## PADG_05721 Ribos_L4_asso_C domain-containing protein in Paracoccidioides brasiliensis

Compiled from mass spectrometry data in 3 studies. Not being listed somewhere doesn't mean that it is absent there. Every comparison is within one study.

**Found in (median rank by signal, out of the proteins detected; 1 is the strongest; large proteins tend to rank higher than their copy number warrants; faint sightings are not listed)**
• cultured cells: rank 140 of 1000 (2 studies, 110 to 170)
• yeast cells: rank 270 of 1200 (1 study)

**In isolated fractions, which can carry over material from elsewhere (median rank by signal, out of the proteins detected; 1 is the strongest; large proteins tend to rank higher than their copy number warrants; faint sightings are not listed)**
• cultured cells, extracellular vesicles: rank 57 of 660 (1 study)